**ycgL, Protein YcgL in Escherichia coli**

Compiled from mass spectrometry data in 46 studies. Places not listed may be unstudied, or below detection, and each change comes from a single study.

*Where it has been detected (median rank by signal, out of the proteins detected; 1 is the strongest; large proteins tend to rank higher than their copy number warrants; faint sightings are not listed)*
- cultured cells (Escherichia coli with Escherichia virus T7) | rank 1100 of 2700 (1 study)
- cultured cells | rank 970 of 1900 (41 studies, middle half 850 to 1100)
- biofilm | rank 1400 of 2400 (1 study)
- cultured cells (Escherichia coli with Escherichia phage hildybeyeler) | rank 1500 of 2400 (1 study)

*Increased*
- human SNU-C5 colorectal cancer cells | EPEC-1 infection (2 h) vs uninfected | 6.8-fold (n=2)
- human SNU-C5 colorectal cancer cells | EPEC-2 infection (2 h) vs uninfected | 5.7-fold (n=2)
- human SNU-C5 colorectal cancer cells | EPEC-1 TirAA infection (2 h) vs uninfected | 7.8-fold (n=2)

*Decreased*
- Escherichia coli K-12 cells growing in LB | 90 min outgrowth vs stationary phase (0 min) | 4.6-fold (n=2)
- Escherichia coli K-12 MG1655 cells grown in Gutnick minimal medium and nitrogen-starved for 24 h | hfq deletion vs wild type | 1.4-fold (n=3)
- Escherichia coli K-12 MG1655 cultures | lon E240K suppressor vs rnpA49 parent, both at 40 C | 1.3-fold (n=2)
- Escherichia coli K-12 MG1655 cultures | 5x rnpA49 amplification vs rnpA49 parent, both at 40 C | 1.8-fold (n=2)